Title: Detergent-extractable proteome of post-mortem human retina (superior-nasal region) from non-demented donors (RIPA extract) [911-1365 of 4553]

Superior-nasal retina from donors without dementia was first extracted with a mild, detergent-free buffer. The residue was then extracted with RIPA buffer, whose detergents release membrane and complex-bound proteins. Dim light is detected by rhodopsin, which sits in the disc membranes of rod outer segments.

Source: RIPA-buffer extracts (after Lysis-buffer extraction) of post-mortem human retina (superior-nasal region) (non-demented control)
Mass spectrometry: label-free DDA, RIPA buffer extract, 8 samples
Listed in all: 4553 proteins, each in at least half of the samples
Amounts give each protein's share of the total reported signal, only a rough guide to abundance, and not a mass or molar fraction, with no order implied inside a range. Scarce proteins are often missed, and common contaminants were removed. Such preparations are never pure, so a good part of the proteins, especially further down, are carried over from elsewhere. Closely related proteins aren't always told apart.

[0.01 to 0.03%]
A1BG Alpha-1B-glycoprotein
ABCA8 ABC-type organic anion transporter ABCA8
ACAD9 Complex I assembly factor ACAD9, mitochondrial
ACIN1 Apoptotic chromatin condensation inducer in the nucleus
ACTN1 Alpha-actinin-1
ACTR1A Alpha-centractin
ACTR2 Actin-related protein 2
ACTR3 Actin-related protein 3
AKR1C3 Aldo-keto reductase family 1 member C3
ALDH1L1 Cytosolic 10-formyltetrahydrofolate dehydrogenase
AMER2 APC membrane recruitment protein 2
ANXA7 Annexin A7
AP2B1 AP-2 complex subunit beta
APEH Acylamino-acid-releasing enzyme
ARL3 ADP-ribosylation factor-like protein 3
ARMT1 Damage-control phosphatase ARMT1
ASS1 Argininosuccinate synthase
ATL1 Atlastin-1
ATP6V1F V-type proton ATPase subunit F
ATP6V1G1 V-type proton ATPase subunit G 1
B2M Beta-2-microglobulin
BDH2 Dehydrogenase/reductase SDR family member 6
BFSP1 Filensin
BFSP2 Phakinin
BRSK1 Serine/threonine-protein kinase BRSK1
CA3 Carbonic anhydrase 3
CCDC6 Coiled-coil domain-containing protein 6
CDC42EP4 Cdc42 effector protein 4
CDKN1B Cyclin-dependent kinase inhibitor 1B
CES1 Liver carboxylesterase 1
CFB Complement factor B
CHL1 Neural cell adhesion molecule L1-like protein
CLIC4 Chloride intracellular channel protein 4
CLIP2 CAP-Gly domain-containing linker protein 2
CNGA1 Cyclic nucleotide-gated channel alpha-1
CNN3 Calponin-3
COA3 Cytochrome c oxidase assembly factor 3 homolog, mitochondrial
COPS4 COP9 signalosome complex subunit 4
CORO1B Coronin-1B
CPPED1 Serine/threonine-protein phosphatase CPPED1
CPT1A Carnitine O-palmitoyltransferase 1, liver isoform
CRYBA4 Beta-crystallin A4
CRYGS Gamma-crystallin S
CSNK2B Casein kinase II subunit beta
CSRP1 Cysteine and glycine-rich protein 1
CTH Cystathionine gamma-lyase
CTSB Cathepsin B
DBNL Drebrin-like protein
DDRGK1 DDRGK domain-containing protein 1
DDT D-dopachrome decarboxylase
DDX17 Probable ATP-dependent RNA helicase DDX17
DNAJA2 DnaJ homolog subfamily A member 2
DNM1 Dynamin-1
DPM3 Dolichol-phosphate mannosyltransferase subunit 3
EEF1B2 Elongation factor 1-beta
EEF1D Elongation factor 1-delta
EFTUD2 116 kDa U5 small nuclear ribonucleoprotein component
EPB41 Protein 4.1
EPRS1 Bifunctional glutamate/proline--tRNA ligase
ERAP1 Endoplasmic reticulum aminopeptidase 1
ERGIC1 Endoplasmic reticulum-Golgi intermediate compartment protein 1
ERH Enhancer of rudimentary homolog
ERMP1 Endoplasmic reticulum metallopeptidase 1
EYS Protein eyes shut homolog
F13A1 Coagulation factor XIII A chain
FABP3 Fatty acid-binding protein, heart
FAHD1 Oxaloacetate tautomerase FAHD1, mitochondrial
FAM3C Protein FAM3C
FBN1 Fibrillin-1
FGA Fibrinogen alpha chain
FKBP3 Peptidyl-prolyl cis-trans isomerase FKBP3
FTL Ferritin light chain
FUS RNA-binding protein FUS
GALK1 Galactokinase
GDA Guanine deaminase
GK Glycerol kinase
GNG12 Guanine nucleotide-binding protein G(I)/G(S)/G(O) subunit gamma-12
GNG13 Guanine nucleotide-binding protein G(I)/G(S)/G(O) subunit gamma-13
GPM6B Neuronal membrane glycoprotein M6-b
GPX1 Glutathione peroxidase 1
GSR Glutathione reductase, mitochondrial
H2BC18 Histone H2B type 2-F
H2BC21 Histone H2B type 2-E
H6PD GDH/6PGL endoplasmic bifunctional protein
HDHD2 Haloacid dehalogenase-like hydrolase domain-containing protein 2
HEBP2 Heme-binding protein 2
HINT2 Adenosine 5'-monophosphoramidase HINT2
HMGB3 High mobility group protein B3
HMOX2 Heme oxygenase 2
HNRNPAB Heterogeneous nuclear ribonucleoprotein A/B
HNRNPDL Heterogeneous nuclear ribonucleoprotein D-like
HNRNPF Heterogeneous nuclear ribonucleoprotein F
HSPA12A Heat shock 70 kDa protein 12A
HSPH1 Heat shock protein 105 kDa
IDH2 Isocitrate dehydrogenase [NADP], mitochondrial
IGHA1 Immunoglobulin heavy constant alpha 1
IMPA1 Inositol monophosphatase 1
INPP5K Inositol polyphosphate 5-phosphatase K
ITGA6 Integrin alpha-6
JAM3 Junctional adhesion molecule C
KDSR 3-ketodihydrosphingosine reductase
KHDRBS3 KH domain-containing, RNA-binding, signal transduction-associated protein 3
LAMP1 Lysosome-associated membrane glycoprotein 1
LGALS3 Galectin-3
LIN7A Protein lin-7 homolog A
LIN7C Protein lin-7 homolog C
LRPAP1 Alpha-2-macroglobulin receptor-associated protein
LRPPRC Leucine-rich PPR motif-containing protein, mitochondrial
M6PR Cation-dependent mannose-6-phosphate receptor
MAGI1 Membrane-associated guanylate kinase, WW and PDZ domain-containing protein 1
MAPK3 Mitogen-activated protein kinase 3
MAPRE1 Microtubule-associated protein RP/EB family member 1
MAPRE3 Microtubule-associated protein RP/EB family member 3
ME2 NAD-dependent malic enzyme, mitochondrial
MLEC Malectin
MPI Mannose-6-phosphate isomerase
MSI2 RNA-binding protein Musashi homolog 2
MTARC2 Mitochondrial amidoxime reducing component 2
MTCH1 Mitochondrial carrier homolog 1
MTPN Myotrophin
MTX1 Metaxin-1
MTX2 Metaxin-2
MYO18A Unconventional myosin-XVIIIa
MYO6 Unconventional myosin-VI
NCAM2 Neural cell adhesion molecule 2
NCAN Neurocan core protein
NCBP1 Nuclear cap-binding protein subunit 1
NECAP1 Adaptin ear-binding coat-associated protein 1
NEO1 Neogenin
NFU1 NFU1 iron-sulfur cluster scaffold homolog, mitochondrial
NIF3L1 NIF3-like protein 1
NIT1 Deaminated glutathione amidase
NPEPL1 Probable aminopeptidase NPEPL1
NT5C 5'(3')-deoxyribonucleotidase, cytosolic type
NUTF2 Nuclear transport factor 2
ORM1 Alpha-1-acid glycoprotein 1
PABPC1 Polyadenylate-binding protein 1
PAFAH1B2 Platelet-activating factor acetylhydrolase IB subunit alpha2
PAFAH1B3 Platelet-activating factor acetylhydrolase IB subunit alpha1
PBXIP1 Pre-B-cell leukemia transcription factor-interacting protein 1
PCCB Propionyl-CoA carboxylase beta chain, mitochondrial
PDCD6 Programmed cell death protein 6
PDLIM5 PDZ and LIM domain protein 5
PDPR Pyruvate dehydrogenase phosphatase regulatory subunit, mitochondrial
PEPD Xaa-Pro dipeptidase
PEX5L PEX5-related protein
PGAM2 Phosphoglycerate mutase 2
PGLS 6-phosphogluconolactonase
PITPNA Phosphatidylinositol transfer protein alpha isoform
PRMT1 Protein arginine N-methyltransferase 1
PRMT5 Protein arginine N-methyltransferase 5
PRPF8 Pre-mRNA-processing-splicing factor 8
PRPS1 Ribose-phosphate pyrophosphokinase 1
PRPSAP2 Phosphoribosyl pyrophosphate synthase-associated protein 2
PSMA2 Proteasome subunit alpha type-2
PSMB3 Proteasome subunit beta type-3
PSMB4 Proteasome subunit beta type-4
PSMB7 Proteasome subunit beta type-7
PSMC5 26S proteasome regulatory subunit 8
PSMD1 26S proteasome non-ATPase regulatory subunit 1
PSMD10 26S proteasome non-ATPase regulatory subunit 10
PSMD12 26S proteasome non-ATPase regulatory subunit 12
PSMD2 26S proteasome non-ATPase regulatory subunit 2
PTGDS Prostaglandin-H2 D-isomerase
PTPA Serine/threonine-protein phosphatase 2A activator
RALA Ras-related protein Ral-A
RAP2B Ras-related protein Rap-2b
RBKS Ribokinase
RBMX RNA-binding motif protein, X chromosome
RGS9BP Regulator of G-protein signaling 9-binding protein
RIDA 2-iminobutanoate/2-iminopropanoate deaminase
RNPEP Aminopeptidase B
RO60 RNA-binding protein RO60
RPL12 Large ribosomal subunit protein uL11
RPL7 Large ribosomal subunit protein uL30
RPS3 Small ribosomal subunit protein uS3
RTCB RNA-splicing ligase RtcB homolog
RUVBL1 RuvB-like 1
S100A1 Protein S100-A1
S100B Protein S100-B
SCAMP1 Secretory carrier-associated membrane protein 1
SCP2 Sterol carrier protein 2
SEC62 Translocation protein SEC62
SELENOT Thioredoxin reductase-like selenoprotein T
SEPTIN8 Septin-8
SEPTIN9 Septin-9
SERPINB1 Leukocyte elastase inhibitor
SERPINC1 Antithrombin-III
SF3B1 Splicing factor 3B subunit 1
SFXN1 Sideroflexin-1
SH3GL1 Endophilin-A2
SKIC8 Superkiller complex protein 8
SLC25A11 Mitochondrial 2-oxoglutarate/malate carrier protein
SLC25A22 Mitochondrial glutamate carrier 1
SLC25A5 ADP/ATP translocase 2
SLC27A1 Long-chain fatty acid transport protein 1
SLC44A2 Choline transporter-like protein 2
SMU1 WD40 repeat-containing protein SMU1
SNCA Alpha-synuclein
SNRNP200 U5 small nuclear ribonucleoprotein 200 kDa helicase
SNRPD2 Small nuclear ribonucleoprotein Sm D2
SORD Sorbitol dehydrogenase
SSBP1 Single-stranded DNA-binding protein, mitochondrial
STMN1 Stathmin
STOM Stomatin
STRAP Serine-threonine kinase receptor-associated protein
STT3A Dolichyl-diphosphooligosaccharide--protein glycosyltransferase subunit STT3A
SUOX Sulfite oxidase, mitochondrial
SYN1 Synapsin-1
SYNJ1 Synaptojanin-1
SYNPR Synaptoporin
SYVN1 E3 ubiquitin-protein ligase synoviolin
TFRC Transferrin receptor protein 1
THOP1 Thimet oligopeptidase
TIMP3 Metalloproteinase inhibitor 3
TLN2 Talin-2
TMA7 Translation machinery-associated protein 7
TMEM68 DGAT1/2-independent enzyme synthesizing storage lipids
TMOD2 Tropomodulin-2
TOM1L2 TOM1-like protein 2
TOMM22 Mitochondrial import receptor subunit TOM22 homolog
TOMM40 Mitochondrial import receptor subunit TOM40 homolog
TPD52 Tumor protein D52
TPD52L1 Tumor protein D53
TPD52L2 Tumor protein D54
TPM3 Tropomyosin alpha-3 chain
TSN Translin
TTR Transthyretin
U2AF2 Splicing factor U2AF 65 kDa subunit
UGGT1 UDP-glucose:glycoprotein glucosyltransferase 1
UQCR10 Cytochrome b-c1 complex subunit 9
WFS1 Wolframin

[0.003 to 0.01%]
ACAA2 3-ketoacyl-CoA thiolase, mitochondrial
ACADS Short-chain specific acyl-CoA dehydrogenase, mitochondrial
ACAT2 Acetyl-CoA acetyltransferase, cytosolic
ACOT7 Cytosolic acyl coenzyme A thioester hydrolase
ACP1 Low molecular weight phosphotyrosine protein phosphatase
ACP2 Lysosomal acid phosphatase
ACSL1 Long-chain-fatty-acid--CoA ligase 1
ADAM10 Disintegrin and metalloproteinase domain-containing protein 10
ADIRF Adipogenesis regulatory factor
ADO 2-aminoethanethiol dioxygenase
AGK Acylglycerol kinase, mitochondrial
AGPAT3 1-acyl-sn-glycerol-3-phosphate acyltransferase gamma
AHCYL2 Adenosylhomocysteinase 3
AHSG Alpha-2-HS-glycoprotein
AIPL1 Aryl-hydrocarbon-interacting protein-like 1
ALDH4A1 Delta-1-pyrroline-5-carboxylate dehydrogenase, mitochondrial
ALYREF THO complex subunit 4
ANP32B Acidic leucine-rich nuclear phosphoprotein 32 family member B
AP2M1 AP-2 complex subunit mu
APOH Beta-2-glycoprotein 1
ATP2B3 Plasma membrane calcium-transporting ATPase 3
ATP5MJ ATP synthase F(0) complex subunit j, mitochondrial
ATP6V1H V-type proton ATPase subunit H
ATP8A1 Phospholipid-transporting ATPase IA
BDH1 D-beta-hydroxybutyrate dehydrogenase, mitochondrial
BLMH Bleomycin hydrolase
BSN Protein bassoon
C11orf54 Ester hydrolase C11orf54
CADM4 Cell adhesion molecule 4
CADPS Calcium-dependent secretion activator 1
CALD1 Caldesmon
CAPG Macrophage-capping protein
CAPN1 Calpain-1 catalytic subunit
CAPZA2 F-actin-capping protein subunit alpha-2
CCDC12 Coiled-coil domain-containing protein 12
CD81 CD81 antigen
CFL2 Cofilin-2
CIRBP Cold-inducible RNA-binding protein
CLGN Calmegin
CLIC1 Chloride intracellular channel protein 1
CLIC5 Chloride intracellular channel protein 5
CLPTM1 Putative lipid scramblase CLPTM1
CNTNAP2 Contactin-associated protein-like 2
COX17 Cytochrome c oxidase copper chaperone
CPM Carboxypeptidase M
CREB1 Cyclic AMP-responsive element-binding protein 1
CRKL Crk-like protein
CSE1L Exportin-2
CST3 Cystatin-C
CSTB Cystatin-B
CTBP2 C-terminal-binding protein 2
CUL3 Cullin-3
CUTC Copper homeostasis protein cutC homolog
CYP20A1 Cytochrome P450 20A1
DAZAP1 DAZ-associated protein 1
DCLK1 Serine/threonine-protein kinase DCLK1
DGKE Diacylglycerol kinase epsilon
DNM1L Dynamin-1-like protein
DST Dystonin
DSTN Destrin
DYNC1LI2 Cytoplasmic dynein 1 light intermediate chain 2
EGFR Epidermal growth factor receptor
EIF3G Eukaryotic translation initiation factor 3 subunit G
EIF4G1 Eukaryotic translation initiation factor 4 gamma 1
EIF4H Eukaryotic translation initiation factor 4H
EMC2 ER membrane protein complex subunit 2
EPHB2 Ephrin type-B receptor 2
EPHX2 Bifunctional epoxide hydrolase 2
F3 Tissue factor
FAAH Fatty-acid amide hydrolase 1
FBXO2 F-box only protein 2
FDPS Farnesyl pyrophosphate synthase
FGG Fibrinogen gamma chain
FLNC Filamin-C
FLOT1 Flotillin-1
FN3K Fructosamine-3-kinase
GAA Lysosomal alpha-glucosidase
GALNT2 Polypeptide N-acetylgalactosaminyltransferase 2
GARS1 Glycine--tRNA ligase
GBA1 Lysosomal acid glucosylceramidase
GDPD1 Lysophospholipase D GDPD1
GFUS GDP-L-fucose synthase
GM2A Ganglioside GM2 activator
GMFB Glia maturation factor beta
GNAI1 Guanine nucleotide-binding protein G(i) subunit alpha-1
GNAZ Guanine nucleotide-binding protein G(z) subunit alpha
GNG3 Guanine nucleotide-binding protein G(I)/G(S)/G(O) subunit gamma-3
GNG5 Guanine nucleotide-binding protein G(I)/G(S)/G(O) subunit gamma-5
GNPDA1 Glucosamine-6-phosphate deaminase 1
GPX4 Phospholipid hydroperoxide glutathione peroxidase GPX4
HEXB Beta-hexosaminidase subunit beta
HMGA1 High mobility group protein HMG-I/HMG-Y
HNRNPH1 Heterogeneous nuclear ribonucleoprotein H
HNRNPUL1 Heterogeneous nuclear ribonucleoprotein U-like protein 1
HP1BP3 Heterochromatin protein 1-binding protein 3
HPCAL1 Hippocalcin-like protein 1
HSBP1 Heat shock factor-binding protein 1
HSD17B10 3-hydroxyacyl-CoA dehydrogenase type-2
HSPA2 Heat shock-related 70 kDa protein 2
HSPG2 Basement membrane-specific heparan sulfate proteoglycan core protein
ICAM1 Intercellular adhesion molecule 1
IDH3G Isocitrate dehydrogenase [NAD] subunit gamma, mitochondrial
IGHG2 Immunoglobulin heavy constant gamma 2
IGLC2 Immunoglobulin lambda constant 2
ILF2 Interleukin enhancer-binding factor 2
INF2 Inverted formin-2
IPO5 Importin-5
ITM2C Integral membrane protein 2C
KCNJ13 Inward rectifier potassium channel 13
KIAA1217 Sickle tail protein homolog
LARS1 Leucine--tRNA ligase, cytoplasmic
LRRC47 Leucine-rich repeat-containing protein 47
MACF1 Microtubule-actin cross-linking factor 1, isoforms 1/2/3/4/5
MAT2B Methionine adenosyltransferase 2 subunit beta
MCCC2 Methylcrotonoyl-CoA carboxylase beta chain, mitochondrial
MGST3 Glutathione S-transferase 3, mitochondrial
MIA3 Transport and Golgi organization protein 1 homolog
MYL6 Myosin light polypeptide 6
MYOF Myoferlin
NAE1 NEDD8-activating enzyme E1 regulatory subunit
NAMPT Nicotinamide phosphoribosyltransferase
NAP1L1 Nucleosome assembly protein 1-like 1
NAXD ATP-dependent (S)-NAD(P)H-hydrate dehydratase
NDUFAF2 NADH dehydrogenase [ubiquinone] 1 alpha subcomplex assembly factor 2
NDUFAF4 NADH dehydrogenase [ubiquinone] 1 alpha subcomplex assembly factor 4
NDUFB2 NADH dehydrogenase [ubiquinone] 1 beta subcomplex subunit 2, mitochondrial
NEDD8 Ubiquitin-like protein NEDD8
NIPSNAP1 Protein NipSnap homolog 1
NIT2 Omega-amidase NIT2
NME3 Nucleoside diphosphate kinase 3
NUCKS1 Nuclear ubiquitous casein and cyclin-dependent kinase substrate 1
NUDC Nuclear migration protein nudC
PAFAH1B1 Platelet-activating factor acetylhydrolase IB subunit beta
PCBD1 Pterin-4-alpha-carbinolamine dehydratase
PCNP PEST proteolytic signal-containing nuclear protein
PDLIM1 PDZ and LIM domain protein 1
PFDN1 Prefoldin subunit 1
PFDN2 Prefoldin subunit 2
PFDN5 Prefoldin subunit 5
PHGDH D-3-phosphoglycerate dehydrogenase
PIP4K2A Phosphatidylinositol 5-phosphate 4-kinase type-2 alpha
PITHD1 PITH domain-containing protein 1
PNPO Pyridoxine-5'-phosphate oxidase
PODXL Podocalyxin
PON2 Serum paraoxonase/arylesterase 2
PPL Periplakin
PPP1R7 Protein phosphatase 1 regulatory subunit 7
PPP3CA Protein phosphatase 3 catalytic subunit alpha
PPP3CC Serine/threonine-protein phosphatase 2B catalytic subunit gamma isoform
PPT1 Palmitoyl-protein thioesterase 1
PSMB2 Proteasome subunit beta type-2
PSMB6 Proteasome subunit beta type-6
PSMC2 26S proteasome regulatory subunit 7
PSMC3 26S proteasome regulatory subunit 6A
PSMC6 26S proteasome regulatory subunit 10B
PSMD3 26S proteasome non-ATPase regulatory subunit 3
PSMD6 26S proteasome non-ATPase regulatory subunit 6
PTBP1 Polypyrimidine tract-binding protein 1
PTBP2 Polypyrimidine tract-binding protein 2
PTGR2 Prostaglandin reductase 2
PUF60 Poly(U)-binding-splicing factor PUF60
PURB Transcriptional regulator protein Pur-beta
QPRT Nicotinate-nucleotide pyrophosphorylase [carboxylating]
RAB18 Ras-related protein Rab-18
RAB5C Ras-related protein Rab-5C
RDH14 Retinol dehydrogenase 14
RHOB Rho-related GTP-binding protein RhoB
RPL35 Large ribosomal subunit protein uL29
RPS15A Small ribosomal subunit protein uS8
RPS19 Small ribosomal subunit protein eS19
RPS2 Small ribosomal subunit protein uS5
RPS3A Small ribosomal subunit protein eS1
RPS9 Small ribosomal subunit protein uS4
RUVBL2 RuvB-like 2
S100A11 Protein S100-A11
S100A9 Protein S100-A9
SAE1 SUMO-activating enzyme subunit 1
SCAMP5 Secretory carrier-associated membrane protein 5
SCG2 Secretogranin-2
SCRN2 Secernin-2
SEC14L2 SEC14-like protein 2
SEMA7A Semaphorin-7A
SERBP1 SERPINE1 mRNA-binding protein 1
SF1 Splicing factor 1
SF3B2 Splicing factor 3B subunit 2
SH3BGRL Adapter SH3BGRL
SHMT1 Serine hydroxymethyltransferase, cytosolic
SHMT2 Serine hydroxymethyltransferase, mitochondrial
SLC12A5 Solute carrier family 12 member 5
SLC17A7 Vesicular glutamate transporter 1
SLC32A1 Vesicular inhibitory amino acid transporter
SLC4A1 Band 3 anion transport protein
SLC6A11 Sodium- and chloride-dependent GABA transporter 3
SMC1A Structural maintenance of chromosomes protein 1A
SNRPA U1 small nuclear ribonucleoprotein A
SORBS1 Sorbin and SH3 domain-containing protein 1
SORBS2 Sorbin and SH3 domain-containing protein 2
SPAG9 C-Jun-amino-terminal kinase-interacting protein 4
SQOR Sulfide:quinone oxidoreductase, mitochondrial
SRP9 Signal recognition particle 9 kDa protein
SRSF1 Serine/arginine-rich splicing factor 1
SSR4 Translocon-associated protein subunit delta
STAM Signal transducing adapter molecule 1
SYNGR3 Synaptogyrin-3
TARDBP TAR DNA-binding protein 43
TECR Very-long-chain enoyl-CoA reductase
TJP2 Tight junction protein 2
TM9SF3 Transmembrane 9 superfamily member 3
TMEM205 Transmembrane protein 205
TMEM30A Cell cycle control protein 50A
TOM1 Target of Myb1 membrane trafficking protein
TOMM40L Mitochondrial import receptor subunit TOM40B
TPM2 Tropomyosin beta chain
TPM4 Tropomyosin alpha-4 chain
TRAPPC6B Trafficking protein particle complex subunit 6B
TRIM28 Transcription intermediary factor 1-beta
TTC1 Tetratricopeptide repeat protein 1
UBA2 SUMO-activating enzyme subunit 2
UNC119 Protein unc-119 homolog A
VPS29 Vacuolar protein sorting-associated protein 29
WARS1 Tryptophan--tRNA ligase, cytoplasmic
WDR5 WD repeat-containing protein 5
YARS1 Tyrosine--tRNA ligase, cytoplasmic